== TAF15 – TATA-box binding protein associated factor 15 in Gallus gallus [E1BT66] ==

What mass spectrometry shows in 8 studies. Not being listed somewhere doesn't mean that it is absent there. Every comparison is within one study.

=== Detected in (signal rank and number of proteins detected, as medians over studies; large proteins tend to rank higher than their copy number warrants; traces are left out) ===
midbrain: no. 320 of 5800 (1 study)
brain: no. 370 of 6300 (1 study)
liver: no. 1200 of 5300 (1 study)
bursa of Fabricius (Gallus gallus with Reticuloendotheliosis virus): no. 1300 of 5600 (1 study)
chondrogenic micromass culture: no. 1500 of 5900 (1 study)
DT40 cells: no. 2400 of 5100 (2 studies, 2100 to 2600)

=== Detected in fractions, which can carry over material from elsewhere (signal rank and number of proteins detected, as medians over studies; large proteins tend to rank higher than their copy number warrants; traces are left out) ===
DT40 cells, chromatin: no. 550 of 4200 (1 study)

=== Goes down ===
chondrogenic micromass cultures from chicken embryonic limb bud chondroprogenitor cells | day 15 vs day 1 of chondrogenic culture | 2.3x (n=3)
chondrogenic micromass cultures from chicken embryonic limb bud chondroprogenitor cells | day 6 vs day 1 of chondrogenic culture | 1.6x (n=3)

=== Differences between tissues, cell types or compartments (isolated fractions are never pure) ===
Gallus gallus embryo cells | migrasomes (collagen) vs cell body | 1.7x lower (n=3)